## Equus caballus RAB4B – RAB4B, member RAS oncogene family

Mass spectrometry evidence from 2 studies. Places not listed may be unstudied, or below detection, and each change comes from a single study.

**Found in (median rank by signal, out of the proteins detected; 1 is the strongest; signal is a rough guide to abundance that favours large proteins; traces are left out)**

myofibroblasts: rank 2000 of 3200 (1 study)
superficial digital flexor tendon: rank 2700 of 4600 (1 study)
common digital extensor tendon: rank 2600 of 3800 (1 study)